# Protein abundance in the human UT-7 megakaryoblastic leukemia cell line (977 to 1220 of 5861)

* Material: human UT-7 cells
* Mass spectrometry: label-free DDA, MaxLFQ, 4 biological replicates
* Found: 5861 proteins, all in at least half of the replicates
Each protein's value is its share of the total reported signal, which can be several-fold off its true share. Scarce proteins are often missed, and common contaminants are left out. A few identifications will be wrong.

| Symbol | Name | Amount (ppm) | Seen in |
| --- | --- | --- | --- |
| BAZ1B | Tyrosine-protein kinase BAZ1B | 190 | 4/4 |
| EIF5 | Eukaryotic translation initiation factor 5 | 190 | 4/4 |
| CTNNBL1 | Beta-catenin-like protein 1 | 190 | 4/4 |
| HSP90AB2P | Putative heat shock protein HSP 90-beta 2 | 190 | 4/4 |
| RO60 | RNA-binding protein RO60 | 190 | 4/4 |
| SCAMP3 | Secretory carrier-associated membrane protein 3 | 190 | 4/4 |
| TXNDC12 | Thioredoxin domain-containing protein 12 | 190 | 4/4 |
| OTUB1 | Ubiquitin thioesterase OTUB1 | 190 | 4/4 |
| DDX42 | ATP-dependent RNA helicase DDX42 | 190 | 4/4 |
| ATP6V1B2 | V-type proton ATPase subunit B, brain isoform | 190 | 4/4 |
| TWF2 | Twinfilin-2 | 190 | 4/4 |
| RRM1 | Ribonucleoside-diphosphate reductase large subunit | 190 | 4/4 |
| KDM1A | Lysine-specific histone demethylase 1A | 190 | 4/4 |
| PYCARD | Apoptosis-associated speck-like protein containing a CARD | 190 | 4/4 |
| ELOC | Elongin-C | 190 | 4/4 |
| TBRG4 | FAST kinase domain-containing protein 4 | 190 | 4/4 |
| EBNA1BP2 | Probable rRNA-processing protein EBP2 | 190 | 4/4 |
| SNRPD1 | Small nuclear ribonucleoprotein Sm D1 | 190 | 4/4 |
| POLR2B | DNA-directed RNA polymerase II subunit RPB2 | 190 | 4/4 |
| PRDX5 | Peroxiredoxin-5, mitochondrial | 190 | 4/4 |
| LUC7L3 | Luc7-like protein 3 | 190 | 4/4 |
| ACTL6A | Actin-like protein 6A | 190 | 4/4 |
| TIPRL | TIP41-like protein | 190 | 4/4 |
| WDR11 | WD repeat-containing protein 11 | 190 | 4/4 |
| PSMD4 | 26S proteasome non-ATPase regulatory subunit 4 | 190 | 4/4 |
| ENSA | Alpha-endosulfine | 190 | 4/4 |
| NAPA | Alpha-soluble NSF attachment protein | 190 | 4/4 |
| TMX1 | Thioredoxin-related transmembrane protein 1 | 190 | 4/4 |
| C9orf78 | Splicing factor C9orf78 | 180 | 4/4 |
| APRT | Adenine phosphoribosyltransferase | 180 | 4/4 |
| UCHL5 | Ubiquitin carboxyl-terminal hydrolase | 180 | 4/4 |
| SNX5 | Sorting nexin-5 | 180 | 4/4 |
| CUL1 | Cullin-1 | 180 | 4/4 |
| RECQL | ATP-dependent DNA helicase Q1 | 180 | 4/4 |
| NCBP1 | Nuclear cap-binding protein subunit 1 | 180 | 4/4 |
| RPLP1 | Large ribosomal subunit protein P1 | 180 | 4/4 |
| GRWD1 | Glutamate-rich WD repeat-containing protein 1 | 180 | 4/4 |
| TXNRD1 | Thioredoxin reductase 1, cytoplasmic | 180 | 4/4 |
| LTN1 | E3 ubiquitin-protein ligase listerin | 180 | 4/4 |
| DDX39A | ATP-dependent RNA helicase DDX39A | 180 | 4/4 |
| FKBP5 | Peptidyl-prolyl cis-trans isomerase FKBP5 | 180 | 4/4 |
| COX6B1 | Cytochrome c oxidase subunit 6B1 | 180 | 4/4 |
| GLS | Glutaminase kidney isoform, mitochondrial | 180 | 4/4 |
| LIG1 | DNA ligase 1 | 180 | 4/4 |
| TRMT10C | tRNA methyltransferase 10 homolog C | 180 | 4/4 |
| SF1 | Splicing factor 1 | 180 | 4/4 |
| MAPK1 | Mitogen-activated protein kinase 1 | 180 | 4/4 |
| BID | BH3-interacting domain death agonist | 180 | 4/4 |
| WDR12 | Ribosome biogenesis protein WDR12 | 180 | 4/4 |
| DSTN | Destrin | 180 | 4/4 |
| HM13 | Signal peptide peptidase | 180 | 4/4 |
| TUBB8/TUBB8B | Tubulin beta-8 chain | 180 | 4/4 |
| CDK6 | Cyclin-dependent kinase 6 | 180 | 4/4 |
| UQCRFS1/UQCRFS1P1 | Cytochrome b-c1 complex subunit Rieske, mitochondrial | 180 | 4/4 |
| RBM12 | RNA-binding protein 12 | 180 | 4/4 |
| PDS5B | Sister chromatid cohesion protein PDS5 homolog B | 180 | 4/4 |
| NMT1 | Glycylpeptide N-tetradecanoyltransferase 1 | 180 | 4/4 |
| SNX1 | Sorting nexin-1 | 180 | 4/4 |
| SNRPD3 | Small nuclear ribonucleoprotein Sm D3 | 180 | 4/4 |
| LTA4H | Leukotriene A-4 hydrolase | 180 | 4/4 |
| GSS | Glutathione synthetase | 180 | 4/4 |
| LMNB2 | Lamin-B2 | 180 | 4/4 |
| TRIM25 | E3 ubiquitin/ISG15 ligase TRIM25 | 180 | 4/4 |
| ACADM | Medium-chain specific acyl-CoA dehydrogenase, mitochondrial | 180 | 4/4 |
| RIF1 | Telomere-associated protein RIF1 | 180 | 4/4 |
| ANXA7 | Annexin A7 | 180 | 4/4 |
| USP10 | Ubiquitin carboxyl-terminal hydrolase 10 | 180 | 4/4 |
| AGPS | Alkyldihydroxyacetonephosphate synthase, peroxisomal | 180 | 4/4 |
| CSNK2B | Casein kinase II subunit beta | 180 | 4/4 |
| PRPF3 | U4/U6 small nuclear ribonucleoprotein Prp3 | 180 | 4/4 |
| NAA10 | N-alpha-acetyltransferase 10 | 180 | 4/4 |
| PES1 | Pescadillo homolog | 180 | 4/4 |
| CYC1 | Cytochrome c1, heme protein, mitochondrial | 180 | 4/4 |
| FADS2 | Acyl-CoA 6-desaturase | 180 | 4/4 |
| SRSF11 | Serine/arginine-rich splicing factor 11 | 180 | 4/4 |
| RRP1 | Ribosomal RNA processing protein 1 homolog A | 180 | 4/4 |
| OAT | Ornithine aminotransferase, mitochondrial | 180 | 4/4 |
| PDLIM7 | PDZ and LIM domain protein 7 | 180 | 4/4 |
| VAMP8 | Vesicle-associated membrane protein 8 | 180 | 4/4 |
| MRE11 | Double-strand break repair protein MRE11 | 180 | 4/4 |
| PRPF4 | U4/U6 small nuclear ribonucleoprotein Prp4 | 180 | 4/4 |
| RPA2 | Replication protein A 32 kDa subunit | 180 | 4/4 |
| TMED10 | Transmembrane emp24 domain-containing protein 10 | 180 | 4/4 |
| BST2 | Bone marrow stromal antigen 2 | 180 | 4/4 |
| IPO9 | Importin-9 | 180 | 4/4 |
| HADH | Hydroxyacyl-coenzyme A dehydrogenase, mitochondrial | 170 | 4/4 |
| HK2 | Hexokinase-2 | 170 | 4/4 |
| SNRPB/SNRPN | Small nuclear ribonucleoprotein-associated proteins B and B' | 170 | 4/4 |
| BASP1 | Brain acid soluble protein 1 | 170 | 4/4 |
| HSPA6 | Heat shock 70 kDa protein 6 | 170 | 2/4 |
| XPNPEP1 | Xaa-Pro aminopeptidase 1 | 170 | 4/4 |
| ITPA | Inosine triphosphate pyrophosphatase | 170 | 4/4 |
| CPNE1 | Copine-1 | 170 | 4/4 |
| MORC3 | MORC family CW-type zinc finger protein 3 | 170 | 4/4 |
| GLUL | Glutamine synthetase | 170 | 4/4 |
| PLOD3 | Multifunctional procollagen lysine hydroxylase and glycosyltransferase LH3 | 170 | 4/4 |
| HDAC7 | Histone deacetylase 7 | 170 | 4/4 |
| ARPC5 | Actin-related protein 2/3 complex subunit 5 | 170 | 4/4 |
| ATP5F1C | ATP synthase F(1) complex subunit gamma, mitochondrial | 170 | 4/4 |
| CHTOP | Chromatin target of PRMT1 protein | 170 | 4/4 |
| UBE2K | Ubiquitin-conjugating enzyme E2 K | 170 | 4/4 |
| SAMM50 | Sorting and assembly machinery component 50 homolog | 170 | 4/4 |
| COPS4 | COP9 signalosome complex subunit 4 | 170 | 4/4 |
| ALDH4A1 | Delta-1-pyrroline-5-carboxylate dehydrogenase, mitochondrial | 170 | 4/4 |
| PLRG1 | Pleiotropic regulator 1 | 170 | 4/4 |
| ATP5PO | ATP synthase peripheral stalk subunit OSCP, mitochondrial | 170 | 4/4 |
| CMBL | Carboxymethylenebutenolidase homolog | 170 | 4/4 |
| ELAC2 | Zinc phosphodiesterase ELAC protein 2 | 170 | 4/4 |
| COMMD2 | COMM domain-containing protein 2 | 170 | 4/4 |
| TBL3 | Transducin beta-like protein 3 | 170 | 4/4 |
| DYNC1LI1 | Cytoplasmic dynein 1 light intermediate chain 1 | 170 | 4/4 |
| STAT3 | Signal transducer and activator of transcription 3 | 170 | 4/4 |
| UQCRH | Cytochrome b-c1 complex subunit 6, mitochondrial | 170 | 4/4 |
| AP2M1 | AP-2 complex subunit mu | 170 | 4/4 |
| CPOX | Oxygen-dependent coproporphyrinogen-III oxidase, mitochondrial | 170 | 4/4 |
| RAB2A | Ras-related protein Rab-2A | 170 | 4/4 |
| JPT1 | Jupiter microtubule associated homolog 1 | 170 | 4/4 |
| NUCB2 | Nucleobindin-2 | 170 | 4/4 |
| KIF2C | Kinesin-like protein KIF2C | 170 | 4/4 |
| ABRACL | Costars family protein ABRACL | 170 | 4/4 |
| GAPVD1 | GTPase-activating protein and VPS9 domain-containing protein 1 | 170 | 4/4 |
| HDAC1 | Histone deacetylase 1 | 170 | 4/4 |
| CAB39 | Calcium-binding protein 39 | 170 | 4/4 |
| SRCAP | Helicase SRCAP | 170 | 4/4 |
| PNPT1 | Polyribonucleotide nucleotidyltransferase 1, mitochondrial | 170 | 4/4 |
| LYPLA1 | Acyl-protein thioesterase 1 | 170 | 4/4 |
| PSMD8 | 26S proteasome non-ATPase regulatory subunit 8 | 170 | 4/4 |
| RAP1GDS1 | Rap1 GTPase-GDP dissociation stimulator 1 | 170 | 4/4 |
| EIF2A | Eukaryotic translation initiation factor 2A | 170 | 4/4 |
| DTYMK | Thymidylate kinase | 170 | 4/4 |
| RPS10 | Small ribosomal subunit protein eS10 | 170 | 4/4 |
| GAR1 | H/ACA ribonucleoprotein complex subunit 1 | 170 | 4/4 |
| PITRM1 | Presequence protease, mitochondrial | 170 | 4/4 |
| STAT1 | Signal transducer and activator of transcription 1-alpha/beta | 170 | 4/4 |
| DDX19A | ATP-dependent RNA helicase DDX19A | 170 | 4/4 |
| KLC1 | Kinesin light chain 1 | 170 | 4/4 |
| CDV3 | Protein CDV3 homolog | 170 | 4/4 |
| PDAP1 | 28 kDa heat- and acid-stable phosphoprotein | 160 | 4/4 |
| TOMM20 | Mitochondrial import receptor subunit TOM20 homolog | 160 | 4/4 |
| METAP2 | Methionine aminopeptidase 2 | 160 | 4/4 |
| B4DLN1 | Mitochondrial dicarboxylate carrier | 160 | 4/4 |
| CYRIB | CYFIP-related Rac1 interactor B | 160 | 4/4 |
| GET3 | ATPase GET3 | 160 | 4/4 |
| RBM4 | RNA-binding protein 4 | 160 | 4/4 |
| LRRC40 | Leucine-rich repeat-containing protein 40 | 160 | 4/4 |
| CAPNS1 | Calpain small subunit 1 | 160 | 4/4 |
| PTPN11 | Tyrosine-protein phosphatase non-receptor type 11 | 160 | 4/4 |
| FMNL1 | Formin-like protein 1 | 160 | 4/4 |
| CA2 | Carbonic anhydrase 2 | 160 | 4/4 |
| ACACA | Acetyl-CoA carboxylase 1 | 160 | 4/4 |
| POP1 | Ribonucleases P/MRP protein subunit POP1 | 160 | 4/4 |
| SSR1 | Translocon-associated protein subunit alpha | 160 | 4/4 |
| VPS29 | Vacuolar protein sorting-associated protein 29 | 160 | 4/4 |
| EHD1 | EH domain-containing protein 1 | 160 | 4/4 |
| SERPINB6 | Serpin B6 | 160 | 4/4 |
| GRPEL1 | GrpE protein homolog 1, mitochondrial | 160 | 4/4 |
| RNF20 | E3 ubiquitin-protein ligase BRE1A | 160 | 4/4 |
| TXLNA | Alpha-taxilin | 160 | 4/4 |
| SNW1 | SNW domain-containing protein 1 | 160 | 4/4 |
| USP24 | Ubiquitin carboxyl-terminal hydrolase 24 | 160 | 4/4 |
| GRK2 | Beta-adrenergic receptor kinase 1 | 160 | 4/4 |
| SRRM1 | Serine/arginine repetitive matrix protein 1 | 160 | 4/4 |
| PDXK | Pyridoxal kinase | 160 | 4/4 |
| XPOT | Exportin-T | 160 | 4/4 |
| ELMO1 | Engulfment and cell motility protein 1 | 160 | 4/4 |
| ARPC3 | Actin-related protein 2/3 complex subunit 3 | 160 | 4/4 |
| SUPT6H | Transcription elongation factor SPT6 | 160 | 4/4 |
| PLPBP | Pyridoxal phosphate homeostasis protein | 160 | 4/4 |
| MADD | MAP kinase-activating death domain protein | 160 | 4/4 |
| CTSC | Dipeptidyl peptidase 1 | 160 | 4/4 |
| TUBA4A | Tubulin alpha-4A chain | 160 | 4/4 |
| SMS | Spermine synthase | 160 | 4/4 |
| NOC3L | Nucleolar complex protein 3 homolog | 160 | 4/4 |
| ADD2 | Beta-adducin | 160 | 4/4 |
| SMU1 | WD40 repeat-containing protein SMU1 | 160 | 4/4 |
| CARS1 | Cysteine--tRNA ligase, cytoplasmic | 160 | 4/4 |
| SLC25A5 | ADP/ATP translocase 2 | 160 | 4/4 |
| ATP1B3 | Sodium/potassium-transporting ATPase subunit beta-3 | 160 | 4/4 |
| GGH | Gamma-glutamyl hydrolase | 160 | 4/4 |
| ADRM1 | Proteasomal ubiquitin receptor ADRM1 | 160 | 4/4 |
| CEP170 | Centrosomal protein of 170 kDa | 160 | 4/4 |
| HK1 | Hexokinase-1 | 160 | 4/4 |
| PABPN1/BCL2L2 | Polyadenylate-binding protein 2 | 160 | 4/4 |
| CDK1 | Cyclin-dependent kinase 1 | 160 | 4/4 |
| STT3B | Dolichyl-diphosphooligosaccharide--protein glycosyltransferase subunit STT3B | 160 | 4/4 |
| CD2AP | CD2-associated protein | 150 | 4/4 |
| MYCBP2 | E3 ubiquitin-protein ligase MYCBP2 | 150 | 4/4 |
| ZRSR2/ZRSR2P1 | U2 small nuclear ribonucleoprotein auxiliary factor 35 kDa subunit-related protein 2 | 150 | 4/4 |
| ADD1 | Alpha-adducin | 150 | 4/4 |
| HTATSF1 | 17S U2 SnRNP complex component HTATSF1 | 150 | 4/4 |
| NUP214 | Nuclear pore complex protein Nup214 | 150 | 4/4 |
| NAA50 | N-alpha-acetyltransferase 50 | 150 | 4/4 |
| PCYT2 | Ethanolamine-phosphate cytidylyltransferase | 150 | 4/4 |
| SF3A2 | Splicing factor 3A subunit 2 | 150 | 4/4 |
| GOT1 | Aspartate aminotransferase, cytoplasmic | 150 | 4/4 |
| ZNF326 | DBIRD complex subunit ZNF326 | 150 | 4/4 |
| PPP3CA | Protein phosphatase 3 catalytic subunit alpha | 150 | 4/4 |
| NUDCD1 | NudC domain-containing protein 1 | 150 | 4/4 |
| SNX2 | Sorting nexin-2 | 150 | 4/4 |
| UGP2 | UTP--glucose-1-phosphate uridylyltransferase | 150 | 4/4 |
| RUFY1 | RUN and FYVE domain-containing protein 1 | 150 | 4/4 |
| ATXN10 | Ataxin-10 | 150 | 4/4 |
| RBM10 | RNA-binding protein 10 | 150 | 4/4 |
| NDUFS1 | NADH-ubiquinone oxidoreductase 75 kDa subunit, mitochondrial | 150 | 4/4 |
| COPE | Coatomer subunit epsilon | 150 | 4/4 |
| TIAL1 | Nucleolysin TIAR | 150 | 4/4 |
| PPP6R1 | Serine/threonine-protein phosphatase 6 regulatory subunit 1 | 150 | 4/4 |
| FAM98B | Protein FAM98B | 150 | 4/4 |
| PGLS | 6-phosphogluconolactonase | 150 | 4/4 |
| FAM120A | Constitutive coactivator of PPAR-gamma-like protein 1 | 150 | 4/4 |
| VAT1 | Synaptic vesicle membrane protein VAT-1 homolog | 150 | 4/4 |
| KPNA3 | Importin subunit alpha-4 | 150 | 4/4 |
| ELOA | Elongin-A | 150 | 4/4 |
| UFL1 | E3 UFM1-protein ligase 1 | 150 | 4/4 |
| ACO1 | Cytoplasmic aconitate hydratase | 150 | 4/4 |
| DLAT | Dihydrolipoyllysine-residue acetyltransferase component of pyruvate dehydrogenase complex, mitochondrial | 150 | 4/4 |
| ARHGAP15 | Rho GTPase-activating protein 15 | 150 | 4/4 |
| MOGS | Mannosyl-oligosaccharide glucosidase | 150 | 4/4 |
| HSPB1 | Heat shock protein beta-1 | 150 | 4/4 |
| HLTF | Helicase-like transcription factor | 150 | 4/4 |
| LAMP1 | Lysosome-associated membrane glycoprotein 1 | 150 | 4/4 |
| PSMG1 | Proteasome assembly chaperone 1 | 150 | 4/4 |
| STK26 | Serine/threonine-protein kinase 26 | 150 | 4/4 |
| SNRPE | Small nuclear ribonucleoprotein E | 150 | 4/4 |
| TOR1AIP1 | Torsin-1A-interacting protein 1 | 150 | 4/4 |
| NUP133 | Nuclear pore complex protein Nup133 | 150 | 4/4 |
| EML4 | Echinoderm microtubule-associated protein-like 4 | 150 | 4/4 |
| RSU1 | Ras suppressor protein 1 | 150 | 4/4 |
| PMPCB | Mitochondrial-processing peptidase subunit beta | 150 | 4/4 |
| YY1 | Transcriptional repressor protein YY1 | 150 | 4/4 |
| ESYT2 | Extended synaptotagmin-2 | 150 | 4/4 |
| SRPRB | Signal recognition particle receptor subunit beta | 150 | 4/4 |
| SRSF5 | Serine/arginine-rich splicing factor 5 | 150 | 4/4 |
| UBTF | Nucleolar transcription factor 1 | 150 | 4/4 |
| CTBP1 | C-terminal-binding protein 1 | 150 | 4/4 |
| EXOC4 | Exocyst complex component 4 | 150 | 4/4 |
| SERPINB9 | Serpin B9 | 150 | 4/4 |
| USP9X | Ubiquitin carboxyl-terminal hydrolase 9X | 150 | 4/4 |
| DOCK2 | Dedicator of cytokinesis protein 2 | 150 | 4/4 |
| EMC1 | ER membrane protein complex subunit 1 | 150 | 4/4 |
| MDC1 | Mediator of DNA damage checkpoint protein 1 | 150 | 4/4 |
| ARFGEF1 | Brefeldin A-inhibited guanine nucleotide-exchange protein 1 | 150 | 4/4 |
| ZRANB2 | Zinc finger Ran-binding domain-containing protein 2 | 150 | 4/4 |
| CLNS1A | Methylosome subunit pICln | 150 | 4/4 |